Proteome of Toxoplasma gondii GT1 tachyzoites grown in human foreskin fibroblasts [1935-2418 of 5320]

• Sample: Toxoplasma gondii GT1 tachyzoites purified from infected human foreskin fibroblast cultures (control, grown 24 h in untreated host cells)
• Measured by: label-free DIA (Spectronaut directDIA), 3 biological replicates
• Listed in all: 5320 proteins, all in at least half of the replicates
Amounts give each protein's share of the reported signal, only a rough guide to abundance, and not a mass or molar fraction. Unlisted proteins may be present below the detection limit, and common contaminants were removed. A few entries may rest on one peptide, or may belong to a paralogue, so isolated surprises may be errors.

gene	name	share (ppm)
TGGT1_268720	Hrf1 family protein	42
TGGT1_309010	putative elongation factor P	42
TGGT1_266120	thioredoxin-dependent peroxidase TPX1/2	42
TGGT1_218580	RNA methyltransferase, TrmH family protein	42
TGGT1_213040	hypothetical protein	42
TGGT1_230580	hypothetical protein	42
TGGT1_312618	hypothetical protein	42
TGGT1_214240	bromodomain-containing protein	42
TGGT1_221690	hypothetical protein	42
TGGT1_293860	hypothetical protein	42
TGGT1_254500	hypothetical protein	42
TGGT1_313440	hypothetical protein	42
TGGT1_248990	hypothetical protein	42
TGGT1_258930	peptidylprolyl isomerase	41
TGGT1_212980	hypothetical protein	41
TGGT1_233310	putative peptidase D	41
TGGT1_290260	thioredoxin family Trp26 protein	41
TGGT1_254950	RNA cap guanine-N2 methyltransferase	41
TGGT1_202760	hypothetical protein	41
TGGT1_316230	putative SAC1 phosphoinositide phosphatase	41
TGGT1_278490	Zn-finger, RING domain containing protein	41
TGGT1_305750	putative nucleolar gtp-binding protein 2	41
TGGT1_201710	WD domain, G-beta repeat-containing protein	41
TGGT1_293320	hypothetical protein	41
TGGT1_204370	WD-40 repeat protein	41
TGGT1_260010	acetyltransferase, GNAT family protein	41
TGGT1_283730	endomembrane protein 70 subfamily protein	41
TGGT1_271270	hypothetical protein	41
TGGT1_277910	thrombospondin type 1 domain-containing protein	41
TGGT1_281440	hypothetical protein	41
TGGT1_244000	DEAD/DEAH box helicase domain-containing protein	41
TGGT1_260140	phosphomannose isomerase type I protein	41
TGGT1_237470	glycine cleavage T-protein (aminomethyl transferase) domain-containing protein	41
TGGT1_263710	acyl-CoA:cholesterol acyltransferase alpha ACAT1-alpha	41
TGGT1_205500	hypothetical protein	41
TGGT1_208970	RNA recognition motif-containing protein	41
TGGT1_214780	hydrolase, NUDIX family protein	41
TGGT1_264780	UTP-glucose-1-phosphate uridylyltransferase subfamily protein	41
TGGT1_294980	hypothetical protein	41
TGGT1_224530	alveolin domain containing intermediate filament IMC5	40
TGGT1_290620	hypothetical protein	40
TGGT1_239590	WD domain, G-beta repeat-containing protein	40
TGGT1_209280	hypothetical protein	40
TGGT1_254030	zinc finger CDGSH-type domain-containing protein	40
TGGT1_230100	putative membrane protein	40
TGGT1_318620	RNA-directed RNA polymerase	40
TGGT1_224090	enoyl-CoA hydratase/isomerase family protein	40
TGGT1_276210	phosphoglycerate mutase family protein	40
TGGT1_240510	hypothetical protein	40
TGGT1_293350	mitochondrial carrier superfamily protein	40
TGGT1_227870	Tim10/DDP family zinc finger superfamily protein	40
TGGT1_226620	hypothetical protein	40
TGGT1_290300	hypothetical protein	40
TGGT1_225560	hypothetical protein	40
TGGT1_315700	hypothetical protein	40
TGGT1_315510	hypothetical protein	40
TGGT1_308950	histidine acid phosphatase superfamily protein	40
TGGT1_272740	DNA-directed RNA polymerase III RPC2	40
TGGT1_206450	putative autophagy-related cysteine peptidase atg4	40
TGGT1_273950	putative replication factor C subunit 5	40
TGGT1_315750	hypothetical protein	40
TGGT1_209680	hypothetical protein	40
TGGT1_261030	pyridine nucleotide-disulfide oxidoreductase domain-containing protein	40
TGGT1_294280	putative E3 ubiquitin-protein ligase	40
TGGT1_275370	SAG-related sequence SRS47C	40
TGGT1_307040	shikimate dehydrogenase substrate binding domain-containing protein	40
TGGT1_216080	apical complex lysine methyltransferase	40
TGGT1_203950	Myb family DNA-binding domain-containing protein	39
TGGT1_246982	hypothetical protein	39
TGGT1_213790	hypothetical protein	39
TGGT1_272390	hypothetical protein	39
TGGT1_292010	transcription initiation factor IIB	39
TGGT1_276990	cytochrome b5 family heme/steroid binding domain-containing protein	39
TGGT1_202572	ribophorin i protein	39
TGGT1_318690	RNA recognition motif-containing protein	39
TGGT1_285710	hypothetical protein	39
TGGT1_316520	1,4-alpha-glucan-branching enzyme	39
TGGT1_217430	protease inhibitor PI1	39
TGGT1_224240	protein phosphatase 2C domain-containing protein	39
TGGT1_262760	poly(ADP-ribose) glycohydrolase	39
TGGT1_245580	hypothetical protein	39
TGGT1_277970	dolichol-phosphate-mannose synthase family protein	39
TGGT1_286650	hypothetical protein	38
TGGT1_244210	RNA polymerase-associated protein RTF1	38
TGGT1_214110	putative protein yipf5	38
TGGT1_257470	myosin J	38
TGGT1_269260	hypothetical protein	38
TGGT1_244280	hypothetical protein	38
TGGT1_320450	ribosome biogenesis regulatory protein (rrs1) protein	38
TGGT1_221510	hypothetical protein	38
TGGT1_321690	hypothetical protein	38
TGGT1_292975	hypothetical protein	38
TGGT1_294270	histone arginine methyltransferase PRMT4/CARM1	38
TGGT1_233820	DNA polymerase epsilon subunit B protein	38
TGGT1_228130	hypothetical protein	38
TGGT1_310170	hypothetical protein	38
TGGT1_288290	hypothetical protein	38
TGGT1_290980	putative glycine C-acetyltransferase	38
TGGT1_289120	hypothetical protein	38
TGGT1_217010	hypothetical protein	38
TGGT1_234560	hypothetical protein	38
TGGT1_242380	fatty acid elongase	38
TGGT1_224870	hypothetical protein	38
TGGT1_219300	ran binding protein	38
TGGT1_215710	hypothetical protein	38
TGGT1_321290	Prp18 domain-containing protein	38
TGGT1_288910	DUF866 domain-containing protein	38
TGGT1_224205	putative ER lumen protein retaining receptor	38
TGGT1_248130	hypothetical protein	37
TGGT1_208780	ubiquitin-conjugating enzyme subfamily protein	37
TGGT1_225890	hypothetical protein	37
TGGT1_209690	small nuclear ribonucleoprotein	37
TGGT1_320592	hypothetical protein	37
TGGT1_217350	putative methyltransferase MTA70	37
TGGT1_259720	hypothetical protein	37
TGGT1_235990	hypothetical protein	37
TGGT1_309190	hypothetical protein	37
TGGT1_282140	cwf21 protein	37
TGGT1_209060	thrombospondin type 1 domain-containing protein	37
TGGT1_314830	putative pre-mRNA splicing factor subunit	37
TGGT1_320460	ABC transporter transmembrane region domain-containing protein	37
TGGT1_289730	Pep3/Vps18/deep orange family protein	37
TGGT1_313770	hypothetical protein	37
TGGT1_305590	ABC transporter transmembrane region domain-containing protein	37
TGGT1_265870A	pantoate-beta-alanine ligase	37
TGGT1_212130	phospholipase, patatin family protein	37
TGGT1_278950	LSM domain-containing protein	37
TGGT1_254510	ankyrin repeat-containing protein	37
TGGT1_277850	trypsin domain-containing protein	37
TGGT1_258780	OTU family cysteine protease	36
TGGT1_225470	peptide methionine sulfoxide reductase	36
TGGT1_290970	8-amino-7-oxononanoate synthase	36
TGGT1_223790	hypothetical protein	36
TGGT1_310210	hypothetical protein	36
TGGT1_214990	hypothetical protein	36
TGGT1_201880	hypothetical protein	36
TGGT1_211730	histone lysine methyltransferase SET8	36
TGGT1_268790	hypothetical protein	36
TGGT1_264460	DNA-directed RNA polymerase III RPC5	36
TGGT1_238230	Ser/Thr phosphatase family protein	36
TGGT1_275568	GPI transamidase subunit PIG-U protein	36
TGGT1_297940	single-strand binding protein	36
TGGT1_253030	glycosyl hydrolase, family 31 protein	36
TGGT1_257150	NOT2 / NOT3 / NOT5 family protein	36
TGGT1_291310	putative V-ATPase subunit c' proteolipid	36
TGGT1_236130	signal recognition particle (SRP9) domain-containing protein	36
TGGT1_213067	hypothetical protein	36
TGGT1_276130	cathepsin CPC2	36
TGGT1_265010	glutamate 5-kinase domain-containing protein	36
TGGT1_233400	TAF9 RNA polymerase II, TATA box binding protein (TBP)-associated factor isoform 2 family protein	36
TGGT1_221940	adaptin n terminal region domain-containing protein	36
TGGT1_207760	DnaJ C terminal region domain-containing protein	36
TGGT1_239480	RNB family domain-containing protein	36
TGGT1_298970	LSM3, U6 small nuclear RNA associated isoform 2 family protein	36
TGGT1_313310	DnaJ domain-containing protein	36
TGGT1_222050	hypothetical protein	36
TGGT1_293810	carboxyvinyl-carboxyphosphonate phosphorylmutase	35
TGGT1_255980	hypothetical protein	35
TGGT1_269460	Ser/Thr phosphatase family protein	35
TGGT1_209700	hypothetical protein	35
TGGT1_230060	acetyltransferase, GNAT family protein	35
TGGT1_280590	hypothetical protein	35
TGGT1_225780	hypothetical protein	35
TGGT1_273800	WD domain, G-beta repeat-containing protein	35
TGGT1_290270	SPRY domain-containing protein	35
TGGT1_220090	hypothetical protein	35
TGGT1_297130	hypothetical protein	35
TGGT1_356300	DNA-directed RNA polymerase I	35
TGGT1_252440	peptidase c13 family protein	35
TGGT1_285720	putative ATP binding protein	35
TGGT1_313970	Phytanoyl-CoA dioxygenase (PhyH) superfamily protein	35
TGGT1_253070	hydrolase, TatD family protein	35
TGGT1_252390	hypothetical protein	35
TGGT1_285840	RAP domain-containing protein	35
TGGT1_255220	AP2 domain transcription factor AP2VIIb-3	35
TGGT1_260370	AtPH1 family protein	35
TGGT1_262450	hypothetical protein	35
TGGT1_305800	6-pyruvoyl tetrahydrobiopterin synthase	35
TGGT1_226690	hypothetical protein	35
TGGT1_251730	hypothetical protein	35
TGGT1_270120	thioredoxin-like protein TLP1	35
TGGT1_260190	microneme protein MIC13	35
TGGT1_259990	SAC3/GANP family protein	35
TGGT1_270710	WW domain binding protein 11	35
TGGT1_222230	hypothetical protein	35
TGGT1_314530	RPAP1 family protein	35
TGGT1_227420	4-hydroxy-3-methylbut-2-enyl diphosphate reductase	35
TGGT1_239300	hypothetical protein	34
TGGT1_299080	VTC domain-containing protein	34
TGGT1_267690	hypothetical protein	34
TGGT1_218070	hypothetical protein	34
TGGT1_258230	rhoptry kinase family protein ROP20	34
TGGT1_255410	hypothetical protein	34
TGGT1_305810	hypothetical protein	34
TGGT1_267140	SAG-related sequence SRS38B	34
TGGT1_213050	hypothetical protein	34
TGGT1_205540	DEAD/DEAH box helicase domain-containing protein	34
TGGT1_227390	hypothetical protein	34
TGGT1_259950	carbonate dehydratase, eukaryotic-type domain-containing protein	34
TGGT1_249370	putative translation initiation factor SUI1	34
TGGT1_258730	hypothetical protein	34
TGGT1_276180	histone acetyltransferase TAF1/250	34
TGGT1_278975	ICE family protease (caspase) p20 domain-containing protein	34
TGGT1_288800	endonuclease/exonuclease/phosphatase family protein	34
TGGT1_217910	DNA polymerase (pol2) superfamily protein	34
TGGT1_226600	putative syntaxin 5	34
TGGT1_203710	AP2 domain transcription factor AP2VIIa-4	34
TGGT1_278270	putative nucleolar protein, structural component of H/ACA snoRNP	34
TGGT1_238390	hypothetical protein	34
TGGT1_201760	hypothetical protein	34
TGGT1_264190	hypothetical protein	34
TGGT1_318560	ATPase/histidine kinase/DNA gyrase B/HSP90 domain-containing protein	34
TGGT1_202780	rhoptry kinase family protein ROP25	34
TGGT1_320670	putative vacuolar protein sorting 16	33
TGGT1_271430	hypothetical protein	33
TGGT1_313540	hypothetical protein	33
TGGT1_227920	hypothetical protein	33
TGGT1_225330	hypothetical protein	33
TGGT1_246090	hypothetical protein	33
TGGT1_304670	leucine rich repeat-containing protein	33
TGGT1_283740	RNA recognition motif-containing protein	33
TGGT1_316240	hypothetical protein	33
TGGT1_300330	hypothetical protein	33
TGGT1_310760	protein phosphatase 2C domain-containing protein	33
TGGT1_272720	methyltransferase domain-containing protein	33
TGGT1_313400	DnaJ domain-containing protein	33
TGGT1_262880	hypothetical protein	33
TGGT1_215380	hypothetical protein	33
TGGT1_253080	hypothetical protein	33
TGGT1_246040	MIF4G domain-containing protein	33
TGGT1_215290	saccharopine dehydrogenase domain-containing protein	33
TGGT1_282190	hydrolase, NUDIX family protein	33
TGGT1_288510	ubiquitin carboxyl-terminal hydrolase	33
TGGT1_211060	hypothetical protein	33
TGGT1_222410	hypothetical protein	33
TGGT1_246950	hypothetical protein	33
TGGT1_241850	hypothetical protein	33
TGGT1_295000	hypothetical protein	33
TGGT1_295070	helicase associated domain (ha2) protein	33
TGGT1_285240	3-oxo-5-alpha-steroid 4-dehydrogenase	33
TGGT1_239610	hypothetical protein	33
TGGT1_223110	glycolipid transfer protein GLTP	33
TGGT1_315080	hypothetical protein	33
TGGT1_209250	hypothetical protein	33
TGGT1_249810	putative activating signal cointegrator 1 complex subunit 3	33
TGGT1_306540	phosphotransferase enzyme family protein	33
TGGT1_253520	U3 small nucleolar RNA-associated protein 6 protein	33
TGGT1_249860	hypothetical protein	32
TGGT1_293710	Zn-finger in Ran binding protein and others domain-containing protein	32
TGGT1_239870	CBS domain-containing protein	32
TGGT1_215700	phosphatidylinositol 3- and 4-kinase	32
TGGT1_227560	putative IWS1 transcription factor	32
TGGT1_248500	hypothetical protein	32
TGGT1_269960	14-3-3 superfamily protein	32
TGGT1_273885	hypothetical protein	32
TGGT1_320160A	hypothetical protein	32
TGGT1_272710	AP2 domain transcription factor AP2VIII-4	32
TGGT1_290310	hypothetical protein	32
TGGT1_285268	DnaJ domain-containing protein	32
TGGT1_243350	gamma-glutamyl hydrolase	32
TGGT1_289780	putative ATP-dependent hsl protease ATP-binding subunit hslU	32
TGGT1_270960	hypothetical protein	32
TGGT1_228300	CCDC25 protein	32
TGGT1_257100	hypothetical protein	32
TGGT1_203820	hypothetical protein	32
TGGT1_217530	hypothetical protein	32
TGGT1_306560	hypothetical protein	32
TGGT1_293050	sybindin family protein	32
TGGT1_237230	hypothetical protein	32
TGGT1_313810	transcription initiation factor TFIID complex subunit TAF8	32
TGGT1_266320	hypothetical protein	32
TGGT1_309960A	hypothetical protein	32
TGGT1_263630	hypothetical protein	32
TGGT1_319860	DNA polymerase family B protein	32
TGGT1_238880	hypothetical protein	32
TGGT1_293300	Yip1 domain-containing protein	32
TGGT1_203870	RAB43, member RAS oncogene family protein	32
TGGT1_299250	hypothetical protein	32
TGGT1_236050	putative fructose-bisphosphate aldolase	32
TGGT1_263650	putative pre-mRNA-processing protein 8	32
TGGT1_231430	putative oligosaccharyl transferase stt3 protein	32
TGGT1_274070	ThiF family protein	31
TGGT1_232000	hypothetical protein	31
TGGT1_258030	DNA polymerase	31
TGGT1_295680	putative periodic tryptophan protein PWP2	31
TGGT1_250800	AP2 domain transcription factor AP2XII-8	31
TGGT1_263430	3-hydroxyisobutyrate dehydrogenase	31
TGGT1_259220	DEAD/DEAH box helicase domain-containing protein	31
TGGT1_233830	hypothetical protein	31
TGGT1_233810	Sel1 repeat-containing protein	31
TGGT1_216480	NMD3 family protein	31
TGGT1_261850	putative helicase	31
TGGT1_215950	hypothetical protein	31
TGGT1_227000	hypothetical protein	31
TGGT1_200310	hypothetical protein	31
TGGT1_201520	protein phosphatase 2C domain-containing protein	31
TGGT1_248250	putative translation initiation factor IF-2	31
TGGT1_287980	FHA domain-containing protein	31
TGGT1_312190	hypothetical protein	31
TGGT1_270070	synaptobrevin family protein	30
TGGT1_258100	TPR repeat region protein	30
TGGT1_286730	SRP19 protein	30
TGGT1_300020	ATP-dependent metallopeptidase HflB subfamily protein	30
TGGT1_258462	hypothetical protein	30
TGGT1_253090	DEAD/DEAH box helicase domain-containing protein	30
TGGT1_320760	hypothetical protein	30
TGGT1_309290	hypothetical protein	30
TGGT1_247690	phospholipid-translocating P-type ATPase, flippase subfamily protein	30
TGGT1_240070	RNA recognition motif-containing protein	30
TGGT1_281950	putative membrane protein	30
TGGT1_266400	hypothetical protein	30
TGGT1_255900	putative Bax inhibitor-1	30
TGGT1_203400	hypothetical protein	30
TGGT1_228280	hypothetical protein	30
TGGT1_308970	hypothetical protein	30
TGGT1_214590	micro-fibrillar-associated protein 1	30
TGGT1_306290	DNA-directed RNA polymerase III RPC1	30
TGGT1_223610	hypothetical protein	30
TGGT1_262710	Ctr copper transporter family protein	30
TGGT1_204280	putative cell-cycle-associated protein kinase DYRK	30
TGGT1_295850	cyclic nucleotide-binding domain-containing protein	30
TGGT1_313060	putative eukaryotic translation initiation factor 2B	30
TGGT1_247050	hypothetical protein	30
TGGT1_281640	hypothetical protein	30
TGGT1_215400	RNA recognition motif-containing protein	30
TGGT1_411470	putative transmembrane protein	30
TGGT1_245710	putative phosphatidylinositol-4-phosphate 5-kinase	30
TGGT1_305480	elongator complex protein ELP3	30
TGGT1_275770	hypothetical protein	30
TGGT1_209010	elongation factor TS protein	30
TGGT1_212210	hypothetical protein	30
TGGT1_209860	SRP40, C-terminal domain-containing protein	30
TGGT1_268260	hypothetical protein	30
TGGT1_288340	UBX domain-containing protein	30
TGGT1_295650	hypothetical protein	29
TGGT1_289950	hypothetical protein	29
TGGT1_294430	hypothetical protein	29
TGGT1_207460B	Rab5B protein	29
TGGT1_206415	myosin K	29
TGGT1_249320	flavodoxin domain-containing protein	29
TGGT1_207390	putative coatomer protein complex, gamma sub-unit	29
TGGT1_235620	deoxyhypusine synthase	29
TGGT1_220350	tRNA ligases class II (D, K and N) domain-containing protein	29
TGGT1_297230	Vps53 family protein	29
TGGT1_295730	tetratricopeptide repeat-containing protein	29
TGGT1_274130	TBC domain-containing protein	29
TGGT1_280730	putative cytosolic fe-s cluster assembling factor nbp35	29
TGGT1_272380	hypothetical protein	29
TGGT1_278500	ribosomal RNA large subunit methyltransferase J protein	29
TGGT1_278780	hypothetical protein	29
TGGT1_227850	peptidyl-prolyl cis-trans isomerase, cyclophilin-type domain-containing protein	29
TGGT1_233080	G-patch domain-containing protein	29
TGGT1_234270	hypothetical protein	29
TGGT1_243490	putative BCS1 family isoform 9	29
TGGT1_229350	HEAT repeat-containing protein	29
TGGT1_216410	hypothetical protein	29
TGGT1_234440	putative aminotransferase	29
TGGT1_309050	hypothetical protein	29
TGGT1_241840	hypothetical protein	29
TGGT1_264650	phosphoacetylglucosamine mutase	29
TGGT1_267740	hypothetical protein	29
TGGT1_293610	dihydroorotase	29
TGGT1_275630	HECT-domain (ubiquitin-transferase) domain-containing protein	29
TGGT1_304520	hypothetical protein	29
TGGT1_312380	tetratricopeptide repeat-containing protein	29
TGGT1_216120	hypothetical protein	29
TGGT1_223500	hypothetical protein	29
TGGT1_227060	hypothetical protein	28
TGGT1_220360	FAD binding domain-containing protein	28
TGGT1_272550	hypothetical protein	28
TGGT1_280410	3'5'-cyclic nucleotide phosphodiesterase domain-containing protein	28
TGGT1_288930	hypothetical protein	28
TGGT1_308050	thioredoxin domain-containing protein	28
TGGT1_232680	hypothetical protein	28
TGGT1_224270	hypothetical protein	28
TGGT1_310570	hypothetical protein	28
TGGT1_289150	hypothetical protein	28
TGGT1_234490	kelch repeat-containing protein	28
TGGT1_270620	DEAD/DEAH box helicase domain-containing protein	28
TGGT1_262750	putative histone lysine methyltransferase, SET	28
TGGT1_315250	putative GAMM1 protein	28
TGGT1_305610	hypothetical protein	28
TGGT1_205550	AGC kinase	28
TGGT1_218830	hypothetical protein	28
TGGT1_221580	ribosomal RNA large subunit methyltransferase J protein	28
TGGT1_213410	putative small nuclear ribonucleoprotein f (snrnp-f)	28
TGGT1_211670	S1 RNA binding domain-containing protein	28
TGGT1_294040	putative KDEL endoplasmic reticulum proteinretention receptor 2 (KDELR2)	28
TGGT1_319658	CBF/Mak21 family protein	28
TGGT1_218570	Nin one binding (NOB1) Zn-ribbon family protein	28
TGGT1_321590	hypothetical protein	28
TGGT1_224150	hypothetical protein	28
TGGT1_216600	exonuclease III APE	28
TGGT1_221970	hypothetical protein	28
TGGT1_226800	eukaryotic glutathione synthase, atp binding domain-containing protein	28
TGGT1_209450	TLD protein	28
TGGT1_236010	prenylcysteine oxidase	28
TGGT1_254000	hypothetical protein	28
TGGT1_291880	hypothetical protein	28
TGGT1_265420	hypothetical protein	28
TGGT1_262060	hypothetical protein	28
TGGT1_289350	ATP-binding cassette G family transporter ABCG84	28
TGGT1_297180	hypothetical protein	27
TGGT1_264752	HEAT repeat-containing protein	27
TGGT1_255250	putative tRNA (cytosine(34)-C(5))-methyltransferase	27
TGGT1_234970	Tyrosine kinase-like (TKL) protein	27
TGGT1_321530	cathepsin CPL	27
TGGT1_288570	hypothetical protein	27
TGGT1_220490	putative pre-rRNA-processing protein PNO1	27
TGGT1_253350	hypothetical protein	27
TGGT1_206540	hypothetical protein	27
TGGT1_310870	putative integral membrane protein	27
TGGT1_263820	DEAD/DEAH box helicase domain-containing protein	27
TGGT1_201210	hypothetical protein	27
TGGT1_238040B	protein disulfide-isomerase domain-containing protein	27
TGGT1_203690	AP2 domain transcription factor AP2VIIa-5	27
TGGT1_245730	phosphatidylinositol-4-phosphate 5-Kinase	27
TGGT1_295320	putative embryo sac development arrest EDA7	27
TGGT1_290900	hydrolase, NUDIX family protein	27
TGGT1_253690	hypothetical protein	27
TGGT1_227790	glycosyltransferase, group 1 family protein	27
TGGT1_258450	hypothetical protein	27
TGGT1_273580	hypothetical protein	27
TGGT1_307860	hypothetical protein	27
TGGT1_265440	hypothetical protein	27
TGGT1_264030	putative aminotransferase	27
TGGT1_296950	hypothetical protein	27
TGGT1_310470	putative cytochrome C oxidase subunit IIb	27
TGGT1_251490	ACR, COG2135 domain-containing protein	27
TGGT1_220910	HEAT repeat-containing protein	27
TGGT1_305940	peptidyl-prolyl cis-trans isomerase, cyclophilin-type domain-containing protein	27
TGGT1_224960	hypothetical protein	27
TGGT1_215690	hypothetical protein	27
TGGT1_310220	hypothetical protein	27
TGGT1_288600	WD domain, G-beta repeat-containing protein	27
TGGT1_201250	putative histone lysine methyltransferase, SET	26
TGGT1_210830	RIO1 family protein	26
TGGT1_257160	hypothetical protein	26
TGGT1_203480	hypothetical protein	26
TGGT1_203760	hypothetical protein	26
TGGT1_312860	hypothetical protein	26
TGGT1_265360	hypothetical protein	26
TGGT1_279330	DEAD/DEAH box helicase family protein	26
TGGT1_250340	centrin 2	26
TGGT1_286220	GDP-L-fucose synthetase	26
TGGT1_222370	SAG-related sequence SRS13	26
TGGT1_266030	putative pre-mRNA splicing factor	26
TGGT1_320000	SCY kinase (incomplete catalytic triad)	26
TGGT1_289560	RNA recognition motif-containing protein	26
TGGT1_232540	FAD binding domain-containing protein	26
TGGT1_270740	Cwf15/Cwc15 cell cycle control protein	26
TGGT1_248980	NudC family protein	26
TGGT1_202620	hypothetical protein	26
TGGT1_281520	zinc finger, C3HC4 type (RING finger) domain-containing protein	26
TGGT1_233300	RhoGAP domain-containing protein	26
TGGT1_226870A	tubulin gamma chain	26
TGGT1_249730	hypothetical protein	26
TGGT1_224970	nucleolar protein	26
TGGT1_294440	NOL1/NOP2/sun family protein	26
TGGT1_258860	hypothetical protein	26
TGGT1_220320	BSD domain-containing protein	26
TGGT1_263270	glycerophosphodiester phosphodiesterase family protein	26
TGGT1_202490	AP2 domain transcription factor AP2VIIa-7	26
TGGT1_237570	leucine carboxyl methyltransferase	26
TGGT1_310930	hypothetical protein	26
TGGT1_232020	hypothetical protein	26
TGGT1_249690	hypothetical protein	26
TGGT1_227952	14-3-3 superfamily protein	26
TGGT1_270050	hypothetical protein	26
TGGT1_306460	bromodomain-containing protein	26
TGGT1_202540	3'5'-cyclic nucleotide phosphodiesterase domain-containing protein	26
TGGT1_273500	O-linked N-acetylglucosamine transferase	26
TGGT1_262810	iron donor protein CyaY protein	26
TGGT1_224910	divalent cation tolerance protein, CutA1 family protein	25
TGGT1_258480	hypothetical protein	25
TGGT1_271380	PUB domain-containing protein	25
TGGT1_243280A	Met-10+ like-protein	25
TGGT1_204120	hypothetical protein	25
TGGT1_315280	hypothetical protein	25
TGGT1_267840	tetratricopeptide repeat-containing protein	25
TGGT1_203510	zinc finger, C3HC4 type (RING finger) domain-containing protein	25
TGGT1_254580	UDP-galactose transporter family protein	25
TGGT1_239630	cytidine and deoxycytidylate deaminase zinc-binding region domain-containing protein	25
TGGT1_225020	hypothetical protein	25